**Erythronolactone**

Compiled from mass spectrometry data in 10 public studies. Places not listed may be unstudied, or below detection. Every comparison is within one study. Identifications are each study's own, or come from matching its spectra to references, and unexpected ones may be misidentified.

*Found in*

• mother bulb (Corydalis yanhusuo): 1 study
• son bulb (Corydalis yanhusuo): 1 study
• fruit (Eriobotrya japonica): 1 study
• prostate (Homo sapiens): 1 study
• rectal tumor (Homo sapiens): 1 study
• urine (Homo sapiens): 1 study
• blood serum (Macaca fascicularis): 1 study
• hepatic portal vein serum (Macaca fascicularis): 1 study
• blood serum (Mus musculus): 1 study
• blood plasma (Mus musculus): 1 study
• fruit (Prunus armeniaca): 1 study

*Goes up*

• daytime feeding vs night feeding, collected at ZT11 — liver of adult male C57BL/6 mice — 19-fold (n=3)
• daytime feeding vs night feeding, collected at ZT19 — liver of adult male C57BL/6 mice — 5.8-fold (n=3)
• daytime feeding vs night feeding, collected at ZT23 — liver of adult male C57BL/6 mice — 15-fold (n=3)